# DDX27 Probable ATP-dependent RNA helicase DDX27, Bos taurus [A1A4H6]

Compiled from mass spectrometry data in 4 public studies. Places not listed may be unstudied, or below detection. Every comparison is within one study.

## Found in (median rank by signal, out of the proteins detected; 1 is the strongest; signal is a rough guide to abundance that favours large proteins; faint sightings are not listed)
  MDBK cells; #730 of 3100 (1 study)
  blastocyst; #600 of 2000 (1 study)
  MDBK cells (Bos taurus with Caprine alphaherpesvirus 1); #810 of 3100 (1 study)
  myoblasts; #2200 of 4800 (1 study)

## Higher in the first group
  blastocyst vs 8-12 cell stage [pools of 4 in vivo-developed embryos from Holstein donor cows]: quantified only in blastocyst (n=4)

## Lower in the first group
  conventional differentiation medium vs undifferentiated myoblasts in myoblast medium [primary bovine myoblast lines derived from skeletal muscle and expanded in culture]: 1.6x (n=2)